Title: pgm1 Phosphoglucomutase-1 in Xenopus tropicalis

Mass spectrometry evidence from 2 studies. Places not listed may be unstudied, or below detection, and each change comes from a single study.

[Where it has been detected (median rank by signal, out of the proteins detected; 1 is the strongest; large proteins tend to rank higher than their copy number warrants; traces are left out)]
- embryo — #86 of 1900 (1 study)
- toe tip — #860 of 2300 (1 study)
- back skin — #860 of 2100 (1 study)
- toe tip with claw — #1200 of 2100 (1 study)